Title: Gallus gallus Mediator of RNA polymerase II transcription subunit 10 (MED10)

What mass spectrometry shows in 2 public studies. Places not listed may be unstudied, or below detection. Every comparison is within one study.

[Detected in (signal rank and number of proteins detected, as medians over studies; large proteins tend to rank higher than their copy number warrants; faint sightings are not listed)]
- DT40 cells: rank 3800 of 6100 (1 study)

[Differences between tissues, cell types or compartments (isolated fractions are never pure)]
- migrasomes (collagen) vs cell body [Gallus gallus embryo cells]: 1.7-fold lower (n=3)
- migrasomes (trypsin) vs cell body [Gallus gallus embryo cells]: 1.5-fold lower (n=2)